Title: PGK1 (Phosphoglycerate kinase) in Chlorocebus sabaeus [A0A0D9REC9]

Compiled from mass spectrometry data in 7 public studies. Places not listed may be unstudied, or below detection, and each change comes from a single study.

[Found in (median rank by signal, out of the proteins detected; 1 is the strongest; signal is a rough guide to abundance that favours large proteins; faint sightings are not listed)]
* Vero E6 cells (Chlorocebus sabaeus with Severe acute respiratory syndrome coronavirus 2) | #42 of 2900 (6 studies, 34 to 2800)
* COS-7 cells | #210 of 7900 (1 study)
* Vero E6 cells | #1600 of 5100 (2 studies, 200 to 2900)